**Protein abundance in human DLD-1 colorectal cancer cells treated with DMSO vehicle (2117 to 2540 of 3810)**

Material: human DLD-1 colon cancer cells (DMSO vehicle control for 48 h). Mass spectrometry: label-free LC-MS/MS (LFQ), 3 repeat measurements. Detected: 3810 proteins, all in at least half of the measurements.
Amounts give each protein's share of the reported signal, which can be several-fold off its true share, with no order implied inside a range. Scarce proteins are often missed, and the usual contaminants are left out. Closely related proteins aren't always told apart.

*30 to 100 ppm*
Alanyl-tRNA editing protein Aarsd1 (AARSD1) [Q9BTE6]; Abl interactor 1 (ABI1) [Q8IZP0]; Short/branched chain specific acyl-CoA dehydrogenase, mitochondrial (ACADSB) [P45954]; CD166 antigen (ALCAM) [Q13740]; Rho GTPase-activating protein 5 (ARHGAP5) [Q13017]; Cleavage and polyadenylation specificity factor subunit 2 (CPSF2) [Q9P2I0]; Transcriptional repressor CTCF (CTCF) [P49711]; D-aminoacyl-tRNA deacylase 1 (DTD1) [Q8TEA8]; Translation initiation factor eIF2B subunit epsilon (EIF2B5) [Q13144]; Elongator complex protein 3 (ELP3) [Q9H9T3]; ER membrane protein complex subunit 2 (EMC2) [Q15006]; Band 4.1-like protein 1 (EPB41L1) [Q9H4G0]; Exosome complex component MTR3 (EXOSC6) [Q5RKV6]; Cyclin-G-associated kinase (GAK) [O14976]; Glycine cleavage system H protein, mitochondrial (GCSH) [P23434]; GRB10-interacting GYF protein 2 (GIGYF2) [Q6Y7W6]; Mannose-1-phosphate guanylyltransferase regulatory subunit alpha (GMPPA) [Q96IJ6]; Golgin subfamily A member 3 (GOLGA3) [Q08378]; GRIP1-associated protein 1 (GRIPAP1) [Q4V328]; Glycogenin-1 (GYG1) [P46976]; Estradiol 17-beta-dehydrogenase 11 (HSD17B11) [Q8NBQ5]; Inosine-5'-monophosphate dehydrogenase 1 (IMPDH1) [P20839]; Protein LZIC (LZIC) [Q8WZA0]; eEF1A lysine and N-terminal methyltransferase (METTL13) [Q8N6R0]; Large ribosomal subunit protein mL38 (MRPL38) [Q96DV4]; Small ribosomal subunit protein uS9m (MRPS9) [P82933]; N-alpha-acetyltransferase 25, NatB auxiliary subunit (NAA25) [Q14CX7]; Nuclear receptor coactivator 5 (NCOA5) [Q9HCD5]; Nucleolar protein 6 (NOL6) [Q9H6R4].
Nuclear pore complex protein Nup160 (NUP160) [Q12769]; Osteoclast-stimulating factor 1 (OSTF1) [Q92882]; Programmed cell death protein 4 (PDCD4) [Q53EL6]; Peptidyl-prolyl cis-trans isomerase NIMA-interacting 4 (PIN4) [Q9Y237]; Polymerase delta-interacting protein 2 (POLDIP2) [Q9Y2S7]; Phosphoribosyl pyrophosphate synthase-associated protein 2 (PRPSAP2) [O60256]; Chaperone Ric-8A (RIC8A) [Q9NPQ8]; Ribosomal oxygenase 2 (RIOX2) [Q8IUF8]; E3 ubiquitin-protein ligase BRE1B (RNF40) [O75150]; RNA 3'-terminal phosphate cyclase (RTCA) [O00442]; Steroid receptor RNA activator 1 (SRA1) [Q9HD15]; Signal recognition particle 19 kDa protein (SRP19) [P09132]; Tetratricopeptide repeat protein 9C (TTC9C) [Q8N5M4]; Ubiquitin-conjugating enzyme E2 Z (UBE2Z) [Q9H832].

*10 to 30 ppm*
AP2-associated protein kinase 1 (AAK1) [Q2M2I8]; Acyl-CoA-binding domain-containing protein 5 (ACBD5) [Q5T8D3]; Aminoacylase-1 (ACY1) [Q03154]; Disintegrin and metalloproteinase domain-containing protein 9 (ADAM9) [Q13443]; Ferroptosis suppressor protein 1 (AIFM2) [Q9BRQ8]; Adenylate kinase 4, mitochondrial (AK4) [P27144]; A-kinase anchor protein 8 (AKAP8) [O43823]; A-kinase anchor protein 8-like (AKAP8L) [Q9ULX6].
AP-1 complex subunit sigma-1A (AP1S1) [P61966]; Apolipoprotein L2 (APOL2) [Q9BQE5]; Amyloid-beta precursor protein (APP) [P05067]; ADP-ribosylation factor GTPase-activating protein 2 (ARFGAP2) [Q8N6H7]; Brefeldin A-inhibited guanine nucleotide-exchange protein 2 (ARFGEF2) [Q9Y6D5]; Arginine and glutamate-rich protein 1 (ARGLU1) [Q9NWB6]; Rho GTPase-activating protein 17 (ARHGAP17) [Q68EM7]; E3 ubiquitin-protein ligase ARIH1 (ARIH1) [Q9Y4X5].
Beta-arrestin-1 (ARRB1) [P49407]; Probable bifunctional dTTP/UTP pyrophosphatase/methyltransferase protein (ASMTL) [O95671]; Outer mitochondrial transmembrane helix translocase (ATAD1) [Q8NBU5]; ATPase family AAA domain-containing protein 2 (ATAD2) [Q6PL18]; ATPase family AAA domain-containing protein 3B (ATAD3B) [Q5T9A4]; Atlastin-2 (ATL2) [Q8NHH9]; Atlastin-3 (ATL3) [Q6DD88]; ATP synthase F(0) complex subunit e, mitochondrial (ATP5ME) [P56385].
V-type proton ATPase subunit D (ATP6V1D) [Q9Y5K8]; V-type proton ATPase subunit H (ATP6V1H) [Q9UI12]; BPTF-associated chromatin complex component 1 (BACC1) [Q8IXM2]; Apoptosis regulator BAX (BAX) [Q07812]; Bromodomain-containing protein 2 (BRD2) [P25440]; Bromodomain-containing protein 4 (BRD4) [O60885]; Protein BRICK1 (BRK1) [Q8WUW1]; Leydig cell tumor 10 kDa protein homolog (C19orf53) [Q9UNZ5].
Caspase-6 (CASP6) [P55212]; Coiled-coil and C2 domain-containing protein 1A (CC2D1A) [Q6P1N0]; Coiled-coil domain-containing protein 50 (CCDC50) [Q8IVM0]; Leukocyte surface antigen CD47 (CD47) [Q08722]; Serine/threonine-protein kinase MRCK beta (CDC42BPB) [Q9Y5S2]; Parafibromin (CDC73) [Q6P1J9]; Cadherin-17 (CDH17) [Q12864]; Cyclin-dependent kinase 9 (CDK9) [P50750].
Centrin-2 (CETN2) [P41208]; Mitochondrial intermembrane space import and assembly protein 40 (CHCHD4) [Q8N4Q1]; Coiled-coil-helix-coiled-coil-helix domain-containing protein 5 (CHCHD5) [Q9BSY4]; Chitinase domain-containing protein 1 (CHID1) [Q9BWS9]; Charged multivesicular body protein 1a (CHMP1A) [Q9HD42]; Charged multivesicular body protein 1b (CHMP1B) [Q7LBR1]; Charged multivesicular body protein 2a (CHMP2A) [O43633]; Cytosolic iron-sulfur assembly component 2B (CIAO2B) [Q9Y3D0].
Protein CIP2A (CIP2A) [Q8TCG1]; Claudin-4 (CLDN4) [O14493]; Mitochondrial disaggregase (CLPB) [Q9H078]; Putative lipid scramblase CLPTM1 (CLPTM1) [O96005]; Clusterin (CLU) [P10909]; Protein canopy homolog 3 (CNPY3) [Q9BT09]; Cytochrome c oxidase assembly factor 4 homolog, mitochondrial (COA4) [Q9NYJ1]; Cytochrome c oxidase assembly factor 6 homolog (COA6) [Q5JTJ3].
COMM domain-containing protein 8 (COMMD8) [Q9NX08]; Coatomer subunit zeta-1 (COPZ1) [P61923]; Coronin-7 (CORO7) [P57737]; Cleavage and polyadenylation specificity factor subunit 1 (CPSF1) [Q10570]; Carnitine O-palmitoyltransferase 2, mitochondrial (CPT2) [P23786]; Crooked neck-like protein 1 (CRNKL1) [Q9BZJ0]; Protein CutA (CUTA) [O60888]; Spliceosome-associated protein CWC27 homolog (CWC27) [Q6UX04].
CWF19-like protein 1 (CWF19L1) [Q69YN2]; DDB1- and CUL4-associated factor 7 (DCAF7) [P61962]; Deoxycytidylate deaminase (DCTD) [P32321]; Dynactin subunit 4 (DCTN4) [Q9UJW0]; DCN1-like protein 1 (DCUN1D1) [Q96GG9]; DDRGK domain-containing protein 1 (DDRGK1) [Q96HY6]; Probable ATP-dependent RNA helicase DDX10 (DDX10) [Q13206]; ATP-dependent RNA helicase DDX24 (DDX24) [Q9GZR7].
Probable ATP-dependent RNA helicase DDX49 (DDX49) [Q9Y6V7]; ATP-dependent RNA helicase DDX50 (DDX50) [Q9BQ39]; Probable ATP-dependent RNA helicase DDX52 (DDX52) [Q9Y2R4]; Decreased expression in renal and prostate cancer protein (DERPC) [P0CG12]; Deoxyhypusine synthase (DHPS) [P49366]; Pre-mRNA-splicing factor ATP-dependent RNA helicase DHX16 (DHX16) [O60231]; DIS3-like exonuclease 2 (DIS3L2) [Q8IYB7]; Dynein axonemal assembly factor 10 (DNAAF10) [Q96MX6].
DnaJ homolog subfamily C member 11 (DNAJC11) [Q9NVH1]; Zinc finger protein ubi-d4 (DPF2) [Q92785]; Protein Dr1 (DR1) [Q01658]; Developmentally-regulated GTP-binding protein 2 (DRG2) [P55039]; Dual specificity protein phosphatase 12 (DUSP12) [Q9UNI6]; Dual specificity protein phosphatase 3 (DUSP3) [P51452]; Enhancer of mRNA-decapping protein 3 (EDC3) [Q96F86]; Translation initiation factor eIF2B subunit delta (EIF2B4) [Q9UI10].
Eukaryotic translation initiation factor 2D (EIF2D) [P41214]; Elongator complex protein 2 (ELP2) [Q6IA86]; Endonuclease domain-containing 1 protein (ENDOD1) [O94919]; Transcription and mRNA export factor ENY2 (ENY2) [Q9NPA8]; Erbin (ERBIN) [Q96RT1]; DNA excision repair protein ERCC-6-like (ERCC6L) [Q2NKX8]; Exosome complex component CSL4 (EXOSC1) [Q9Y3B2]; Exosome complex component RRP41 (EXOSC4) [Q9NPD3].
Exosome complex component RRP42 (EXOSC7) [Q15024]; Exosome complex component RRP43 (EXOSC8) [Q96B26]; FAS-associated factor 1 (FAF1) [Q9UNN5]; Oxaloacetate tautomerase FAHD1, mitochondrial (FAHD1) [Q6P587]; Protein NOXP20 (FAM114A1) [Q8IWE2]; F-box only protein 22 (FBXO22) [Q8NEZ5]; Pre-mRNA 3'-end-processing factor FIP1 (FIP1L1) [Q6UN15]; Peptidyl-prolyl cis-trans isomerase FKBP8 (FKBP8) [Q14318].
Flotillin-2 (FLOT2) [Q14254]; Protein FRG1 (FRG1) [Q14331]; Frataxin, mitochondrial (FXN) [Q16595]; Lysosomal alpha-glucosidase (GAA) [P10253]; Lysosomal acid glucosylceramidase (GBA1) [P04062]; DNA replication complex GINS protein PSF3 (GINS3) [Q9BRX5]; Beta-galactosidase (GLB1) [P16278]; Glutaredoxin-1 (GLRX) [P35754].
Glutaredoxin-related protein 5, mitochondrial (GLRX5) [Q86SX6]; GDP-mannose 4,6 dehydratase (GMDS) [O60547]; Guanine nucleotide-binding protein G(s) subunit alpha isoforms XLas (GNAS) [Q5JWF2]; Bifunctional UDP-N-acetylglucosamine 2-epimerase/N-acetylmannosamine kinase (GNE) [Q9Y223]; Golgi phosphoprotein 3 (GOLPH3) [Q9H4A6]; Retinoic acid-induced protein 3 (GPRC5A) [Q8NFJ5]; Progranulin (GRN) [P28799]; Gasdermin-D (GSDMD) [P57764].
General transcription factor 3C polypeptide 4 (GTF3C4) [Q9UKN8]; Guanylate kinase (GUK1) [Q16774]; Glycogen [starch] synthase, muscle (GYS1) [P13807]; Hydroxyacylglutathione hydrolase, mitochondrial (HAGH) [Q16775]; Heme-binding protein 2 (HEBP2) [Q9Y5Z4]; Probable E3 ubiquitin-protein ligase HERC4 (HERC4) [Q5GLZ8]; HLA class I histocompatibility antigen, C alpha chain (HLA-C) [P10321]; Hydroxymethylglutaryl-CoA lyase, mitochondrial (HMGCL) [P35914].
Histone PARylation factor 1 (HPF1) [Q9NWY4]; Serine protease HTRA2, mitochondrial (HTRA2) [O43464]; Intercellular adhesion molecule 1 (ICAM1) [P05362]; Inositol monophosphatase 1 (IMPA1) [P29218]; Lysine-specific demethylase 3B (KDM3B) [Q7LBC6]; Sickle tail protein homolog (KIAA1217) [Q5T5P2]; Kinesin-like protein KIF2C (KIF2C) [Q99661]; Chromosome-associated kinesin KIF4A (KIF4A) [O95239].
Importin subunit alpha-5 (KPNA1) [P52294]; LINE-1 retrotransposable element ORF1 protein (L1RE1) [Q9UN81]; Lysosome-associated membrane glycoprotein 2 (LAMP2) [P13473]; Glutathione S-transferase LANCL1 (LANCL1) [O43813]; La-related protein 4 (LARP4) [Q71RC2]; La-related protein 7 (LARP7) [Q4G0J3]; Ribosomal biogenesis protein LAS1L (LAS1L) [Q9Y4W2]; Legumain (LGMN) [Q99538].
Lysophosphatidylcholine acyltransferase 1 (LPCAT1) [Q8NF37]; Leucine-rich repeat serine/threonine-protein kinase 1 (LRRK1) [Q38SD2]; Leucine-rich repeat serine/threonine-protein kinase 2 (LRRK2) [Q5S007]; U6 snRNA-associated Sm-like protein LSm1 (LSM1) [O15116]; U6 snRNA-associated Sm-like protein LSm7 (LSM7) [Q9UK45]; Lanosterol synthase (LSS) [P48449]; Leucine zipper protein 1 (LUZP1) [Q86V48]; Complex III assembly factor LYRM7 (LYRM7) [Q5U5X0].
Melanoma-associated antigen D2 (MAGED2) [Q9UNF1]; m-AAA protease-interacting protein 1, mitochondrial (MAIP1) [Q8WWC4]; Dual specificity mitogen-activated protein kinase kinase 4 (MAP2K4) [P45985]; Mitogen-activated protein kinase 14 (MAPK14) [Q16539]; Mitochondrial antiviral-signaling protein (MAVS) [Q7Z434]; Membrane-bound acylglycerophosphatidylinositol O-acyltransferase MBOAT7 (MBOAT7) [Q96N66]; Malonyl-CoA-acyl carrier protein transacylase, mitochondrial (MCAT) [Q8IVS2]; Mapk-regulated corepressor-interacting protein 1 (MCRIP1) [C9JLW8].
Methylated-DNA--protein-cysteine methyltransferase (MGMT) [P16455]; Transport and Golgi organization protein 1 homolog (MIA3) [Q5JRA6]; Mannose-6-phosphate isomerase (MPI) [P34949]; rRNA methyltransferase 3, mitochondrial (MRM3) [Q9HC36]; Large ribosomal subunit protein uL15m (MRPL15) [Q9P015]; Large ribosomal subunit protein uL16m (MRPL16) [Q9NX20]; Large ribosomal subunit protein bL17m (MRPL17) [Q9NRX2]; Large ribosomal subunit protein bL19m (MRPL19) [P49406].
Large ribosomal subunit protein uL22m (MRPL22) [Q9NWU5]; Large ribosomal subunit protein uL3m (MRPL3) [P09001]; Large ribosomal subunit protein mL41 (MRPL41) [Q8IXM3]; Large ribosomal subunit protein mL43 (MRPL43) [Q8N983]; Large ribosomal subunit protein mL44 (MRPL44) [Q9H9J2]; Large ribosomal subunit protein mL49 (MRPL49) [Q13405]; Large ribosomal subunit protein mL50 (MRPL50) [Q8N5N7]; Large ribosomal subunit protein mL53 (MRPL53) [Q96EL3].
Large ribosomal subunit protein mL62 (MRPL58) [Q14197]; Small ribosomal subunit protein uS17m (MRPS17) [Q9Y2R5]; Large ribosomal subunit protein mL66 (MRPS18A) [Q9NVS2]; Small ribosomal subunit protein uS2m (MRPS2) [Q9Y399]; Small ribosomal subunit protein mS26 (MRPS26) [Q9BYN8]; Small ribosomal subunit protein bS1m (MRPS28) [Q9Y2Q9]; Small ribosomal subunit protein mS35 (MRPS35) [P82673]; Small ribosomal subunit protein uS5m (MRPS5) [P82675].
Small ribosomal subunit protein bS6m (MRPS6) [P82932]; Small ribosomal subunit protein uS7m (MRPS7) [Q9Y2R9]; DNA mismatch repair protein Msh2 (MSH2) [P43246]; Methylsterol monooxygenase 1 (MSMO1) [Q15800]; Moesin (MSN) [P26038]; Metastasis-associated protein MTA1 (MTA1) [Q13330]; Unconventional myosin-Vb (MYO5B) [Q9ULV0]; Nuclear cap-binding protein subunit 3 (NCBP3) [Q53F19].
Protein NDRG3 (NDRG3) [Q9UGV2]; NADH dehydrogenase [ubiquinone] 1 alpha subcomplex subunit 13 (NDUFA13) [Q9P0J0]; NADH dehydrogenase [ubiquinone] 1 beta subcomplex subunit 11, mitochondrial (NDUFB11) [Q9NX14]; NADH dehydrogenase [ubiquinone] 1 beta subcomplex subunit 9 (NDUFB9) [Q9Y6M9]; Negative elongation factor B (NELFB) [Q8WX92]; Negative elongation factor E (NELFE) [P18615]; Neudesin (NENF) [Q9UMX5]; Deaminated glutathione amidase (NIT1) [Q86X76].
NF-kappa-B-repressing factor (NKRF) [O15226]; Nucleolar protein 3 (NOL3) [O60936]; U3 small nucleolar RNA-associated protein NOL7 (NOL7) [Q9UMY1]; Nuclear receptor subfamily 2 group C member 1 (NR2C1) [P13056]; COUP transcription factor 2 (NR2F2) [P24468]; Ribosome biogenesis protein NSA2 homolog (NSA2) [O95478]; 5'(3')-deoxyribonucleotidase, cytosolic type (NT5C) [Q8TCD5]; Cytosolic purine 5'-nucleotidase (NT5C2) [P49902].
Cytosolic Fe-S cluster assembly factor NUBP1 (NUBP1) [P53384]; Nucleotide triphosphate diphosphatase NUDT15 (NUDT15) [Q9NV35]; Bis(5'-nucleosyl)-tetraphosphatase [asymmetrical] (NUDT2) [P50583]; Nucleoporin NUP35 (NUP35) [Q8NFH5]; Nucleoporin Nup43 (NUP43) [Q8NFH3]; Nuclear pore complex protein Nup85 (NUP85) [Q9BW27]; Nuclear pore complex protein Nup88 (NUP88) [Q99567]; Nucleoredoxin (NXN) [Q6DKJ4].
OCIA domain-containing protein 2 (OCIAD2) [Q56VL3]; Occludin (OCLN) [Q16625]; Prolyl 3-hydroxylase OGFOD1 (OGFOD1) [Q8N543]; Opioid growth factor receptor (OGFR) [Q9NZT2]; UDP-N-acetylglucosamine--peptide N-acetylglucosaminyltransferase 110 kDa subunit (OGT) [O15294]; Oxysterol-binding protein-related protein 8 (OSBPL8) [Q9BZF1]; 3-oxoacyl-[acyl-carrier-protein] synthase, mitochondrial (OXSM) [Q9NWU1]; Prolyl 4-hydroxylase subunit alpha-2 (P4HA2) [O15460].
RNA polymerase II-associated factor 1 homolog (PAF1) [Q8N7H5]; Poly(A)-specific ribonuclease PARN (PARN) [O95453]; Protein PAT1 homolog 1 (PATL1) [Q86TB9]; Propionyl-CoA carboxylase beta chain, mitochondrial (PCCB) [P05166]; Phosducin-like protein 3 (PDCL3) [Q9H2J4]; Pyruvate dehydrogenase protein X component, mitochondrial (PDHX) [O00330]; PDZ and LIM domain protein 7 (PDLIM7) [Q9NR12]; [Pyruvate dehydrogenase [acetyl-transferring]]-phosphatase 1, mitochondrial (PDP1) [Q9P0J1].
Sister chromatid cohesion protein PDS5 homolog B (PDS5B) [Q9NTI5]; Membrane-associated progesterone receptor component 2 (PGRMC2) [O15173]; Phosphorylated adapter RNA export protein (PHAX) [Q9H814]; Polyhomeotic-like protein 2 (PHC2) [Q8IXK0]; 14 kDa phosphohistidine phosphatase (PHPT1) [Q9NRX4]; Phosphatidylinositol transfer protein alpha isoform (PITPNA) [Q00169]; Procollagen-lysine,2-oxoglutarate 5-dioxygenase 1 (PLOD1) [Q02809]; Bifunctional polynucleotide phosphatase/kinase (PNKP) [Q96T60].
Pogo transposable element with ZNF domain (POGZ) [Q7Z3K3]; DNA polymerase epsilon subunit 3 (POLE3) [Q9NRF9]; DNA-directed RNA polymerase I subunit RPA1 (POLR1A) [O95602]; DNA-directed RNA polymerases I and III subunit RPAC2 (POLR1D) [P0DPB6]; DNA-directed RNA polymerase I subunit RPA34 (POLR1G) [O15446]; Peptidyl-prolyl cis-trans isomerase G (PPIG) [Q13427]; Protein phosphatase 1B (PPM1B) [O75688]; Serine/threonine-protein phosphatase PP1-gamma catalytic subunit (PPP1CC) [P36873].
Serine/threonine-protein phosphatase 2A 56 kDa regulatory subunit delta isoform (PPP2R5D) [Q14738]; Calcineurin subunit B type 1 (PPP3R1) [P63098]; Serine/threonine-protein phosphatase 4 catalytic subunit (PPP4C) [P60510]; Serine/threonine-protein phosphatase 6 catalytic subunit (PPP6C) [O00743]; Peptidylprolyl isomerase domain and WD repeat-containing protein 1 (PPWD1) [Q96BP3]; 5'-AMP-activated protein kinase catalytic subunit alpha-1 (PRKAA1) [Q13131]; Tyrosine-protein phosphatase non-receptor type 2 (PTPN2) [P17706]; Putative peptidyl-tRNA hydrolase PTRHD1 (PTRHD1) [Q6GMV3].
Transcriptional regulator protein Pur-beta (PURB) [Q96QR8]; Periodic tryptophan protein 1 homolog (PWP1) [Q13610]; Pyrroline-5-carboxylate reductase 3 (PYCR3) [Q53H96]; Dihydropteridine reductase (QDPR) [P09417]; Transcriptional regulator QRICH1 (QRICH1) [Q2TAL8]; Ras-related protein Rab-23 (RAB23) [Q9ULC3]; Ras-related protein Rab-25 (RAB25) [P57735]; Ras-related protein Rab-27B (RAB27B) [O00194].
Rab3 GTPase-activating protein non-catalytic subunit (RAB3GAP2) [Q9H2M9]; Geranylgeranyl transferase type-2 subunit alpha (RABGGTA) [Q92696]; Geranylgeranyl transferase type-2 subunit beta (RABGGTB) [P53611]; Rab-like protein 6 (RABL6) [Q3YEC7]; Rac GTPase-activating protein 1 (RACGAP1) [Q9H0H5]; Retinoblastoma-associated protein (RB1) [P06400]; E3 ubiquitin-protein ligase RBBP6 (RBBP6) [Q7Z6E9]; RNA binding protein fox-1 homolog 2 (RBFOX2/RBFOX1/RBFOX3) [O43251].
RNA-binding protein 12B (RBM12B) [Q8IXT5]; Probable RNA-binding protein 19 (RBM19) [Q9Y4C8]; RNA-binding protein 34 (RBM34) [P42696]; RNA-binding protein 42 (RBM42) [Q9BTD8]; RalBP1-associated Eps domain-containing protein 1 (REPS1) [Q96D71]; Mitochondrial Rho GTPase 2 (RHOT2) [Q8IXI1]; E3 ubiquitin-protein ligase RING1 (RING1) [Q06587]; Regulator of microtubule dynamics protein 1 (RMDN1) [Q96DB5].
Ribonuclease H2 subunit A (RNASEH2A) [O75792]; Ribonuclease H2 subunit B (RNASEH2B) [Q5TBB1]; Ribonuclease H2 subunit C (RNASEH2C) [Q8TDP1]; Ribonuclease T2 (RNASET2) [O00584]; E3 ubiquitin-protein ligase RNF213 (RNF213) [Q63HN8]; Rho-associated protein kinase 1 (ROCK1) [Q13464]; Ribosomal protein uL30-like (RPL7L1) [Q6DKI1]; Ribonuclease P protein subunit p30 (RPP30) [P78346].
Regulation of nuclear pre-mRNA domain-containing protein 1A (RPRD1A) [Q96P16]; Ribosomal protein eS27-like (RPS27L) [Q71UM5]; Ras-related protein R-Ras2 (RRAS2) [P62070]; Ribosomal RNA-processing protein 8 (RRP8) [O43159]; Scaffold attachment factor B2 (SAFB2) [Q14151]; Small COPII coat GTPase SAR1B (SAR1B) [Q9Y6B6]; Specifically androgen-regulated gene protein (SARG) [Q9BW04]; Protein SCAF11 (SCAF11) [Q99590].
Secretory carrier-associated membrane protein 3 (SCAMP3) [O14828]; Saccharopine dehydrogenase-like oxidoreductase (SCCPDH) [Q8NBX0]; Signal peptidase complex catalytic subunit SEC11A (SEC11A) [P67812]; Sideroflexin-3 (SFXN3) [Q9BWM7]; Endophilin-B1 (SH3GLB1) [Q9Y371]; Sigma non-opioid intracellular receptor 1 (SIGMAR1) [Q99720]; ADP/ATP translocase 1 (SLC25A4) [P12235]; Long-chain fatty acid transport protein 2 (SLC27A2) [O14975].
Adenosine 3'-phospho 5'-phosphosulfate transporter 1 (SLC35B2) [Q8TB61]; Stromal membrane-associated protein 1 (SMAP1) [Q8IYB5]; SWI/SNF-related matrix-associated actin-dependent regulator of chromatin subfamily D member 2 (SMARCD2) [Q92925]; Sorting nexin-4 (SNX4) [O95219]; Transcription factor SOX-9 (SOX9) [P48436]; Kunitz-type protease inhibitor 2 (SPINT2) [O43291]; SPRY domain-containing protein 4 (SPRYD4) [Q8WW59]; Serine/arginine-rich splicing factor 4 (SRSF4) [Q08170].
Sulfiredoxin-1 (SRXN1) [Q9BYN0]; STAM-binding protein (STAMBP) [O95630]; Serine/threonine-protein kinase 26 (STK26) [Q9P289]; Striatin (STRN) [O43815]; Striatin-3 (STRN3) [Q13033]; Syntaxin-4 (STX4) [Q12846]; Inactive C-alpha-formylglycine-generating enzyme 2 (SUMF2) [Q8NBJ7]; SUN domain-containing protein 2 (SUN2) [Q9UH99].
Surfeit locus protein 6 (SURF6) [O75683]; Switch-associated protein 70 (SWAP70) [Q9UH65]; Tumor-associated calcium signal transducer 2 (TACSTD2) [P09758]; Transcription initiation factor TFIID subunit 10 (TAF10) [Q12962]; Tax1-binding protein 1 (TAX1BP1) [Q86VP1]; Tubulin-specific chaperone D (TBCD) [Q9BTW9]; Tubulin-specific chaperone E (TBCE) [Q15813]; Thrombospondin-1 (THBS1) [P07996].
THO complex subunit 1 (THOC1) [Q96FV9]; THO complex subunit 6 (THOC6) [Q86W42]; Fructose-2,6-bisphosphatase TIGAR (TIGAR) [Q9NQ88]; Mitochondrial import inner membrane translocase subunit Tim8 B (TIMM8B) [Q9Y5J9]; Talin-2 (TLN2) [Q9Y4G6]; Translation machinery-associated protein 16 (TMA16) [Q96EY4]; Calcium load-activated calcium channel (TMCO1) [Q9UM00]; TOM1-like protein 1 (TOM1L1) [O75674].
Mitochondrial import receptor subunit TOM5 homolog (TOMM5) [Q8N4H5]; Mitochondrial import receptor subunit TOM7 homolog (TOMM7) [Q9P0U1]; Tumor protein D53 (TPD52L1) [Q16890]; Thiopurine S-methyltransferase (TPMT) [P51580]; Trafficking protein particle complex subunit 3 (TRAPPC3) [O43617]; tRNA (guanine(27)-N(2))-dimethyltransferase (TRMT1L) [Q7Z2T5]; CCA tRNA nucleotidyltransferase 1, mitochondrial (TRNT1) [Q96Q11]; TSC22 domain family protein 1 (TSC22D1) [Q15714].
Tumor susceptibility gene 101 protein (TSG101) [Q99816]; Tetraspanin-13 (TSPAN13) [O95857]; Tetraspanin-8 (TSPAN8) [P19075]; Translocator protein (TSPO) [P30536]; Thioredoxin domain-containing protein 9 (TXNDC9) [O14530]; Ubiquitin-conjugating enzyme E2 E2 (UBE2E2) [Q96LR5]; (E3-independent) E2 ubiquitin-conjugating enzyme (UBE2O) [Q9C0C9]; Ubiquitin-like protein 4A (UBL4A) [P11441].
Ubiquitin-like domain-containing CTD phosphatase 1 (UBLCP1) [Q8WVY7]; Ubiquilin-2 (UBQLN2) [Q9UHD9]; UBX domain-containing protein 4 (UBXN4) [Q92575]; UBX domain-containing protein 7 (UBXN7) [O94888]; Ubiquitin recognition factor in ER-associated degradation protein 1 (UFD1) [Q92890]; Protein unc-13 homolog D (UNC13D) [Q70J99]; Cytochrome b-c1 complex subunit 9 (UQCR10) [Q9UDW1]; Cytochrome b-c1 complex subunit 8 (UQCRQ) [O14949].
Probable U3 small nucleolar RNA-associated protein 11 (UTP11) [Q9Y3A2]; U3 small nucleolar RNA-associated protein 6 homolog (UTP6) [Q9NYH9]; Synaptic vesicle membrane protein VAT-1 homolog (VAT1) [Q99536]; Wings apart-like protein homolog (WAPL) [Q7Z5K2]; Actin-binding protein WASF2 (WASF2) [Q9Y6W5]; WD repeat-containing protein 74 (WDR74) [Q6RFH5]; Pre-mRNA-splicing regulator WTAP (WTAP) [Q15007]; Exportin-4 (XPO4) [Q9C0E2].
Exportin-T (XPOT) [O43592]; DNA repair protein XRCC1 (XRCC1) [P18887]; DNA repair protein XRCC4 (XRCC4) [Q13426]; Tyrosine--tRNA ligase, mitochondrial (YARS2) [Q9Y2Z4]; Tyrosine-protein kinase Yes (YES1) [P07947]; ATP-dependent zinc metalloprotease YME1L1 (YME1L1) [Q96TA2]; YTH domain-containing protein 1 (YTHDC1) [Q96MU7]; Zinc finger CCCH domain-containing protein 18 (ZC3H18) [Q86VM9].
Zinc finger CCHC domain-containing protein 8 (ZCCHC8) [Q6NZY4]; Zinc finger homeobox protein 4 (ZFHX4) [Q86UP3]; E3 ubiquitin-protein ligase ZFP91 (ZFP91) [Q96JP5]; Zinc finger protein-like 1 (ZFPL1) [O95159]; Centromere/kinetochore protein zw10 homolog (ZW10) [O43264].